Title: Sus scrofa SORCS2 Sortilin related VPS10 domain containing receptor 2 [A0A287AY15]

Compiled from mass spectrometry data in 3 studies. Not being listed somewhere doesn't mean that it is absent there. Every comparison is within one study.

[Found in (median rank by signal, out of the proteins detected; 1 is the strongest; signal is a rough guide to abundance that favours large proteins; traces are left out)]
- anterior pituitary cells | #1600 of 6400 (1 study)
- pituitary gland | #3200 of 6400 (1 study)
- cerebral cortex | #2800 of 4600 (1 study)